## DEAD-box ATP-dependent RNA helicase 9 (Os12g0611200), Oryza sativa [Q0ILZ4]

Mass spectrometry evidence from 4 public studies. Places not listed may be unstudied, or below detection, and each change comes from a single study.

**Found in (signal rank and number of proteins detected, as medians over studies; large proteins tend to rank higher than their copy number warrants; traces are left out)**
• anther  rank 440 of 1700 (1 study)
• cultured cells  rank 580 of 1900 (1 study)
• leaf  rank 4100 of 6800 (2 studies, 3300 to 4800)